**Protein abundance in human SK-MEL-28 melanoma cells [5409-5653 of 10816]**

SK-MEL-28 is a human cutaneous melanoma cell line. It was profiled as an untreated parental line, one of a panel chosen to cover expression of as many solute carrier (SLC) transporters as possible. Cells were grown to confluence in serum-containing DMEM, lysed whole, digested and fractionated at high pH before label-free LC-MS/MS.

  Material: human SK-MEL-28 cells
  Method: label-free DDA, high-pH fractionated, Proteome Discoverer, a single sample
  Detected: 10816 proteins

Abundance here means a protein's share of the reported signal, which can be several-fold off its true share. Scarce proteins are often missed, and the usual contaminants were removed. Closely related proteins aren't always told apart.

| rank | gene | name | share (ppm) |
| --- | --- | --- | --- |
| 5409 | TEAD1 | Transcriptional enhancer factor TEF-1 | 12 |
| 5410 | KDM5A | Lysine-specific demethylase 5A | 12 |
| 5411 | TFAP2C | Transcription factor AP-2 gamma | 12 |
| 5412 | DPAGT1 | UDP-N-acetylglucosamine--dolichyl-phosphate N-acetylglucosaminephosphotransferase | 12 |
| 5413 | URGCP | Up-regulator of cell proliferation | 12 |
| 5414 | TANC2 | Protein TANC2 | 12 |
| 5415 | CFAP298 | Cilia- and flagella-associated protein 298 | 12 |
| 5416 | STK11IP | Serine/threonine-protein kinase 11-interacting protein | 12 |
| 5417 | ALKBH2 | DNA oxidative demethylase ALKBH2 | 12 |
| 5418 | SENP5 | Sentrin-specific protease 5 | 12 |
| 5419 | ASPM | Abnormal spindle-like microcephaly-associated protein | 12 |
| 5420 | NUDT12 | NAD-capped RNA hydrolase NUDT12 | 12 |
| 5421 | UBA7 | Ubiquitin-like modifier-activating enzyme 7 | 12 |
| 5422 | TSC22D4 | TSC22 domain family protein 4 | 12 |
| 5423 | GCFC2 | Intron Large complex component GCFC2 | 12 |
| 5424 | DNAJC14 | DnaJ homolog subfamily C member 14 | 12 |
| 5425 | STK4 | Serine/threonine-protein kinase 4 | 12 |
| 5426 | NMT2 | Glycylpeptide N-tetradecanoyltransferase 2 | 12 |
| 5427 | PUS7L | Pseudouridylate synthase PUS7L | 12 |
| 5428 | STAMBPL1 | AMSH-like protease | 12 |
| 5429 | RAD51AP1 | RAD51-associated protein 1 | 12 |
| 5430 | DMAC2 | Distal membrane-arm assembly complex protein 2 | 12 |
| 5431 | PGGT1B | Geranylgeranyl transferase type-1 subunit beta | 12 |
| 5432 | GPSM1 | G-protein-signaling modulator 1 | 12 |
| 5433 | PPP1R14B | Protein phosphatase 1 regulatory subunit 14B | 12 |
| 5434 | NRF1 | Nuclear respiratory factor 1 | 12 |
| 5435 | PLEKHB2 | Pleckstrin homology domain-containing family B member 2 | 12 |
| 5436 | SLC25A19 | Mitochondrial thiamine pyrophosphate carrier | 12 |
| 5437 | STXBP6 | Syntaxin-binding protein 6 | 12 |
| 5438 | CPM | Carboxypeptidase M | 12 |
| 5439 | CAPN15 | Calpain-15 | 12 |
| 5440 | SGCE | Epsilon-sarcoglycan | 12 |
| 5441 | ISCU | Iron-sulfur cluster assembly enzyme ISCU | 12 |
| 5442 | PARVB | Beta-parvin | 12 |
| 5443 | QSER1 | Glutamine and serine-rich protein 1 | 12 |
| 5444 | EVA1A | Protein eva-1 homolog A | 12 |
| 5445 | CHCHD2 | Coiled-coil-helix-coiled-coil-helix domain-containing protein 2 | 12 |
| 5446 | APOBEC3C | DNA dC->dU-editing enzyme APOBEC-3C | 12 |
| 5447 | DDX60L | Probable ATP-dependent RNA helicase DDX60-like | 12 |
| 5448 | PKMYT1 | Membrane-associated tyrosine- and threonine-specific cdc2-inhibitory kinase | 12 |
| 5449 | TRAFD1 | TRAF-type zinc finger domain-containing protein 1 | 12 |
| 5450 | NAXD | ATP-dependent (S)-NAD(P)H-hydrate dehydratase | 12 |
| 5451 | ALG11 | GDP-Man:Man(3)GlcNAc(2)-PP-Dol alpha-1,2-mannosyltransferase | 12 |
| 5452 | CAAP1 | Caspase activity and apoptosis inhibitor 1 | 12 |
| 5453 | RLF | Zinc finger protein Rlf | 12 |
| 5454 | PPM1H | Protein phosphatase 1H | 12 |
| 5455 | SLC44A2 | Choline transporter-like protein 2 | 12 |
| 5456 | ADCY9 | Adenylate cyclase type 9 | 12 |
| 5457 | SEPSECS | O-phosphoseryl-tRNA(Sec) selenium transferase | 12 |
| 5458 | MLXIP | MLX-interacting protein | 12 |
| 5459 | CSNK1G3 | Casein kinase I isoform gamma-3 | 12 |
| 5460 | C1GALT1 | Glycoprotein-N-acetylgalactosamine 3-beta-galactosyltransferase 1 | 12 |
| 5461 | RRN3 | RNA polymerase I-specific transcription initiation factor RRN3 | 12 |
| 5462 | COL19A1 | Collagen alpha-1(XIX) chain | 12 |
| 5463 | RNF185 | E3 ubiquitin-protein ligase RNF185 | 12 |
| 5464 | SAMD1 | Sterile alpha motif domain-containing protein 1 | 12 |
| 5465 | MASTL | Serine/threonine-protein kinase greatwall | 12 |
| 5466 | MRPL33 | Large ribosomal subunit protein bL33m | 12 |
| 5467 | RPS6KB1 | Ribosomal protein S6 kinase beta-1 | 12 |
| 5468 | SENP1 | Sentrin-specific protease 1 | 12 |
| 5469 | PTDSS2 | Phosphatidylserine synthase 2 | 12 |
| 5470 | IFT74 | Intraflagellar transport protein 74 homolog | 12 |
| 5471 | CBLL1 | E3 ubiquitin-protein ligase Hakai | 12 |
| 5472 | AJUBA | LIM domain-containing protein ajuba | 12 |
| 5473 | C1orf198 | Uncharacterized protein C1orf198 | 12 |
| 5474 | C17orf75 | Protein Njmu-R1 | 12 |
| 5475 | MTHFR | Methylenetetrahydrofolate reductase (NADPH) | 12 |
| 5476 | UPRT | Uracil phosphoribosyltransferase homolog | 12 |
| 5477 | IFT25 | Intraflagellar transport protein 25 homolog | 12 |
| 5478 | TAF5 | Transcription initiation factor TFIID subunit 5 | 12 |
| 5479 | ANGPTL3 | Angiopoietin-related protein 3 | 12 |
| 5480 | DNMT3A | DNA (cytosine-5)-methyltransferase 3A | 12 |
| 5481 | GMEB1 | Glucocorticoid modulatory element-binding protein 1 | 12 |
| 5482 | MCRS1 | Microspherule protein 1 | 12 |
| 5483 | SECISBP2L | Selenocysteine insertion sequence-binding protein 2-like | 12 |
| 5484 | CCDC138 | Coiled-coil domain-containing protein 138 | 12 |
| 5485 | ARMH3 | Armadillo-like helical domain-containing protein 3 | 12 |
| 5486 | ABHD17B | Alpha/beta hydrolase domain-containing protein 17B | 12 |
| 5487 | ABAT | 4-aminobutyrate aminotransferase, mitochondrial | 12 |
| 5488 | WDR83 | WD repeat domain-containing protein 83 | 12 |
| 5489 | MTMR14 | Phosphatidylinositol-3,5-bisphosphate 3-phosphatase MTMR14 | 12 |
| 5490 | PPP2R5C | Serine/threonine-protein phosphatase 2A 56 kDa regulatory subunit gamma isoform | 12 |
| 5491 | KHNYN | Protein KHNYN | 12 |
| 5492 | CFAP36 | Cilia- and flagella-associated protein 36 | 12 |
| 5493 | GPRC5B | G-protein coupled receptor family C group 5 member B | 12 |
| 5494 | CEP78 | Centrosomal protein of 78 kDa | 12 |
| 5495 | HAUS1 | HAUS augmin-like complex subunit 1 | 12 |
| 5496 | NIN | Ninein | 12 |
| 5497 | PLXNB3 | Plexin-B3 | 12 |
| 5498 | VANGL1 | Vang-like protein 1 | 12 |
| 5499 | MB | Myoglobin | 12 |
| 5500 | PIGG | GPI ethanolamine phosphate transferase 2, catalytic subunit | 12 |
| 5501 | FIGNL1 | Fidgetin-like protein 1 | 12 |
| 5502 | SLC7A2 | Cationic amino acid transporter 2 | 12 |
| 5503 | CCNB2 | G2/mitotic-specific cyclin-B2 | 12 |
| 5504 | ARK2N | Protein ARK2N | 12 |
| 5505 | LIX1L | LIX1-like protein | 12 |
| 5506 | LRP2 | Low-density lipoprotein receptor-related protein 2 | 12 |
| 5507 | CFAP97 | Cilia- and flagella-associated protein 97 | 12 |
| 5508 | B3GALT6 | Beta-1,3-galactosyltransferase 6 | 12 |
| 5509 | UVRAG | UV radiation resistance-associated gene protein | 12 |
| 5510 | NME4 | Nucleoside diphosphate kinase, mitochondrial | 12 |
| 5511 | ICE1 | Little elongation complex subunit 1 | 12 |
| 5512 | ZFP91 | E3 ubiquitin-protein ligase ZFP91 | 12 |
| 5513 | FARS2 | Phenylalanine--tRNA ligase, mitochondrial | 12 |
| 5514 | SIPA1 | Signal-induced proliferation-associated protein 1 | 12 |
| 5515 | TAF1 | Transcription initiation factor TFIID subunit 1 | 12 |
| 5516 | BAG1 | BAG family molecular chaperone regulator 1 | 12 |
| 5517 | GDPGP1 | GDP-D-glucose phosphorylase 1 | 12 |
| 5518 | CST3 | Cystatin-C | 12 |
| 5519 | SREK1 | Splicing regulatory glutamine/lysine-rich protein 1 | 12 |
| 5520 | TIAM1 | Rho guanine nucleotide exchange factor TIAM1 | 12 |
| 5521 | MKNK1 | MAP kinase-interacting serine/threonine-protein kinase 1 | 12 |
| 5522 | TIMM8A | Mitochondrial import inner membrane translocase subunit Tim8 A | 12 |
| 5523 | MED26 | Mediator of RNA polymerase II transcription subunit 26 | 12 |
| 5524 | ENGASE | Cytosolic endo-beta-N-acetylglucosaminidase | 12 |
| 5525 | TNRC6C | Trinucleotide repeat-containing gene 6C protein | 12 |
| 5526 | TUBGCP6 | Gamma-tubulin complex component 6 | 12 |
| 5527 | PIP4P1 | Type 1 phosphatidylinositol 4,5-bisphosphate 4-phosphatase | 12 |
| 5528 | CASKIN2 | Caskin-2 | 12 |
| 5529 | FGFR4 | Fibroblast growth factor receptor 4 | 12 |
| 5530 | ZDHHC13 | Palmitoyltransferase ZDHHC13 | 12 |
| 5531 | RAVER2 | Ribonucleoprotein PTB-binding 2 | 12 |
| 5532 | FAM234A | Protein FAM234A | 12 |
| 5533 | GSTCD | Glutathione S-transferase C-terminal domain-containing protein | 11 |
| 5534 | MAN2B2 | Epididymis-specific alpha-mannosidase | 11 |
| 5535 | C2CD2L | Phospholipid transfer protein C2CD2L | 11 |
| 5536 | ANKRD13A | Ankyrin repeat domain-containing protein 13A | 11 |
| 5537 | USP28 | Ubiquitin carboxyl-terminal hydrolase 28 | 11 |
| 5538 | GNPTG | N-acetylglucosamine-1-phosphotransferase subunit gamma | 11 |
| 5539 | ABL2 | Tyrosine-protein kinase ABL2 | 11 |
| 5540 | USP54 | Ubiquitin carboxyl-terminal hydrolase 54 | 11 |
| 5541 | GLUL | Glutamine synthetase | 11 |
| 5542 | ARLN | Sarcoplasmic/endoplasmic reticulum calcium ATPase regulator ARLN | 11 |
| 5543 | RCCD1 | RCC1 domain-containing protein 1 | 11 |
| 5544 | CCNL1 | Cyclin-L1 | 11 |
| 5545 | ST7 | Suppressor of tumorigenicity 7 protein | 11 |
| 5546 | HSD17B7 | 3-keto-steroid reductase/17-beta-hydroxysteroid dehydrogenase 7 | 11 |
| 5547 | RNF5 | E3 ubiquitin-protein ligase RNF5 | 11 |
| 5548 | MCOLN3 | Mucolipin-3 | 11 |
| 5549 | RC3H1 | Roquin-1 | 11 |
| 5550 | ST3GAL6 | Type 2 lactosamine alpha-2,3-sialyltransferase | 11 |
| 5551 | BCKDHB | 2-oxoisovalerate dehydrogenase subunit beta, mitochondrial | 11 |
| 5552 | MARS2 | Methionine--tRNA ligase, mitochondrial | 11 |
| 5553 | SLC39A10 | Zinc transporter ZIP10 | 11 |
| 5554 | P2RX7 | P2X purinoceptor 7 | 11 |
| 5555 | PCTP | Phosphatidylcholine transfer protein | 11 |
| 5556 | CAPRIN2 | Caprin-2 | 11 |
| 5557 | NT5C3B | 7-methylguanosine phosphate-specific 5'-nucleotidase | 11 |
| 5558 | XPR1 | Solute carrier family 53 member 1 | 11 |
| 5559 | SPG7 | Mitochondrial inner membrane m-AAA protease component paraplegin | 11 |
| 5560 | MTRF1L | Peptide chain release factor 1-like, mitochondrial | 11 |
| 5561 | FAM83B | Protein FAM83B | 11 |
| 5562 | CBR4 | 3-oxoacyl-[acyl-carrier-protein] reductase | 11 |
| 5563 | WDFY2 | WD repeat and FYVE domain-containing protein 2 | 11 |
| 5564 | RWDD1 | RWD domain-containing protein 1 | 11 |
| 5565 | ZNF384 | Zinc finger protein 384 | 11 |
| 5566 | DUSP4 | Dual specificity protein phosphatase 4 | 11 |
| 5567 | PIK3C2B | Phosphatidylinositol 4-phosphate 3-kinase C2 domain-containing subunit beta | 11 |
| 5568 | WDR45 | WD repeat domain phosphoinositide-interacting protein 4 | 11 |
| 5569 | DOP1B | Protein DOP1B | 11 |
| 5570 | LRRC42 | Leucine-rich repeat-containing protein 42 | 11 |
| 5571 | CHST11 | Carbohydrate sulfotransferase 11 | 11 |
| 5572 | PTRH1 | Peptidyl-tRNA hydrolase | 11 |
| 5573 | TFAP4 | Transcription factor AP-4 | 11 |
| 5574 | SH3RF1 | E3 ubiquitin-protein ligase SH3RF1 | 11 |
| 5575 | RCHY1 | RING finger and CHY zinc finger domain-containing protein 1 | 11 |
| 5576 | ARL8A | ADP-ribosylation factor-like protein 8A | 11 |
| 5577 | SDR39U1 | Epimerase family protein SDR39U1 | 11 |
| 5578 | KANSL3 | KAT8 regulatory NSL complex subunit 3 | 11 |
| 5579 | HSCB | Iron-sulfur cluster co-chaperone protein HscB | 11 |
| 5580 | PI4K2B | Phosphatidylinositol 4-kinase type 2-beta | 11 |
| 5581 | BLTP1 | Bridge-like lipid transfer protein family member 1 | 11 |
| 5582 | DESI1 | Desumoylating isopeptidase 1 | 11 |
| 5583 | GPR180 | Integral membrane protein GPR180 | 11 |
| 5584 | DYSF | Dysferlin | 11 |
| 5585 | DERPC | Decreased expression in renal and prostate cancer protein | 11 |
| 5586 | MFSD10 | Major facilitator superfamily domain-containing protein 10 | 11 |
| 5587 | ZNF668 | Zinc finger protein 668 | 11 |
| 5588 | ALKBH6 | Probable RNA/DNA demethylase ALKBH6 | 11 |
| 5589 | PGM5 | Phosphoglucomutase-like protein 5 | 11 |
| 5590 | ELF1 | ETS-related transcription factor Elf-1 | 11 |
| 5591 | NHSL3 | NHS-like protein 3 | 11 |
| 5592 | RPIA | Ribose-5-phosphate isomerase | 11 |
| 5593 | ZNF22 | Zinc finger protein 22 | 11 |
| 5594 | GNG7 | Guanine nucleotide-binding protein G(I)/G(S)/G(O) subunit gamma-7 | 11 |
| 5595 | UBE2A | Ubiquitin-conjugating enzyme E2 A | 11 |
| 5596 | CWC25 | Pre-mRNA-splicing factor CWC25 homolog | 11 |
| 5597 | HAUS8 | HAUS augmin-like complex subunit 8 | 11 |
| 5598 | BCL2L12 | Bcl-2-like protein 12 | 11 |
| 5599 | WDFY3 | WD repeat and FYVE domain-containing protein 3 | 11 |
| 5600 | ATAD2B | ATPase family AAA domain-containing protein 2B | 11 |
| 5601 | TMEM65 | Transmembrane protein 65 | 11 |
| 5602 | GCA | Grancalcin | 11 |
| 5603 | TWNK | Twinkle mtDNA helicase | 11 |
| 5604 | SGCB | Beta-sarcoglycan | 11 |
| 5605 | ATXN3 | Ataxin-3 | 11 |
| 5606 | EMC10 | ER membrane protein complex subunit 10 | 11 |
| 5607 | MTUS1 | Microtubule-associated tumor suppressor 1 | 11 |
| 5608 | LHPP | Phospholysine phosphohistidine inorganic pyrophosphate phosphatase | 11 |
| 5609 | MAP2K7 | Dual specificity mitogen-activated protein kinase kinase 7 | 11 |
| 5610 | SCARB1 | Scavenger receptor class B member 1 | 11 |
| 5611 | BCL9L | B-cell CLL/lymphoma 9-like protein | 11 |
| 5612 | DNAJC17 | DnaJ homolog subfamily C member 17 | 11 |
| 5613 | ING5 | Inhibitor of growth protein 5 | 11 |
| 5614 | KYNU | Kynureninase | 11 |
| 5615 | TGFBR3 | Transforming growth factor beta receptor type 3 | 11 |
| 5616 | CYSTM1 | Cysteine-rich and transmembrane domain-containing protein 1 | 11 |
| 5617 | TIMM21 | Mitochondrial import inner membrane translocase subunit Tim21 | 11 |
| 5618 | ZWILCH | Protein zwilch homolog | 11 |
| 5619 | HLA-F | HLA class I histocompatibility antigen, alpha chain F | 11 |
| 5620 | ZFYVE1 | Zinc finger FYVE domain-containing protein 1 | 11 |
| 5621 | CRACR2A | EF-hand calcium-binding domain-containing protein 4B | 11 |
| 5622 | MAPK12 | Mitogen-activated protein kinase 12 | 11 |
| 5623 | JADE2 | E3 ubiquitin-protein ligase Jade-2 | 11 |
| 5624 | FOXO3 | Forkhead box protein O3 | 11 |
| 5625 | PLCG2 | 1-phosphatidylinositol 4,5-bisphosphate phosphodiesterase gamma-2 | 11 |
| 5626 | C1orf122 | Uncharacterized protein C1orf122 | 11 |
| 5627 | USP33 | Ubiquitin carboxyl-terminal hydrolase 33 | 11 |
| 5628 | ZNF672 | Zinc finger protein 672 | 11 |
| 5629 | UGGT2 | UDP-glucose:glycoprotein glucosyltransferase 2 | 11 |
| 5630 | GMFG | Glia maturation factor gamma | 11 |
| 5631 | ITM2C | Integral membrane protein 2C | 11 |
| 5632 | HGD | Homogentisate 1,2-dioxygenase | 11 |
| 5633 | GORAB | RAB6-interacting golgin | 11 |
| 5634 | RALGPS2 | Ras-specific guanine nucleotide-releasing factor RalGPS2 | 11 |
| 5635 | ZNF507 | Zinc finger protein 507 | 11 |
| 5636 | FAM193A | Protein FAM193A | 11 |
| 5637 | TMEM41B | Transmembrane protein 41B | 11 |
| 5638 | FAM32A | Protein FAM32A | 11 |
| 5639 | ZFYVE19 | Abscission/NoCut checkpoint regulator | 11 |
| 5640 | MOCS2 | Molybdopterin synthase catalytic subunit | 11 |
| 5641 | INO80D | INO80 complex subunit D | 11 |
| 5642 | KLHDC3 | Kelch domain-containing protein 3 | 11 |
| 5643 | CCNT2 | Cyclin-T2 | 11 |
| 5644 | RFT1 | Man(5)GlcNAc(2)-PP-dolichol translocation protein RFT1 | 11 |
| 5645 | MIF4GD | MIF4G domain-containing protein | 11 |
| 5646 | DENND6A | Protein DENND6A | 11 |
| 5647 | TSR3 | 18S rRNA aminocarboxypropyltransferase | 11 |
| 5648 | PPFIA3 | Liprin-alpha-3 | 11 |
| 5649 | SMG5 | Nonsense-mediated mRNA decay factor SMG5 | 11 |
| 5650 | NFKBIB | NF-kappa-B inhibitor beta | 11 |
| 5651 | WDCP | WD repeat and coiled-coil-containing protein | 11 |
| 5652 | PHYH | Phytanoyl-CoA dioxygenase, peroxisomal | 11 |
| 5653 | FYN | Tyrosine-protein kinase Fyn | 11 |